Title: yjlC (Uncharacterized protein YjlC) in Bacillus subtilis [O34633]

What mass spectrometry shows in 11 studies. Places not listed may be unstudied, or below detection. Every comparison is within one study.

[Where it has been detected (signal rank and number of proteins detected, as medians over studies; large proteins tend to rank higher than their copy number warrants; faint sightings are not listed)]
- cultured cells: no. 130 of 1600 (8 studies, middle half 94 to 310)
- pellicle biofilm: no. 170 of 2500 (1 study)
- spores and germinating cells: no. 480 of 1500 (1 study)

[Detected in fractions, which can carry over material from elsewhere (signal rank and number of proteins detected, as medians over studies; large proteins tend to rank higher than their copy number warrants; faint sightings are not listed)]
- cultured cells, cytosol: no. 53 of 1100 (1 study)
- cultured cells, soluble fraction: no. 71 of 1700 (1 study)

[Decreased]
- 1 mM diamide for 1 h vs untreated control [cytosolic proteins of Bacillus subtilis 168 trp+ grown in Belitsky minimal medium]: 1.8× (n=3)
- 32 h vs 8 h of biofilm growth [pellicle biofilm of Bacillus subtilis NCIB 3610]: 1.5× (n=3)